# TG 16:1_40:8

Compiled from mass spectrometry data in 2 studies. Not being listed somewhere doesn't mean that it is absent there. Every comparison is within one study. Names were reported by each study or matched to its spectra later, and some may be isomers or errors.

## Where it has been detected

- liver (Mus musculus) | 1 study
- liver tumor (Mus musculus) | 1 study

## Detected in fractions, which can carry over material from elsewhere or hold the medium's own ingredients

- SH-SY5Y cells, endolysosomes (Homo sapiens) | 1 study

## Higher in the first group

- high fat diet vs control diet, both PBS injected — liver of adult male C57BL/6N mice — 5.1× (n=4)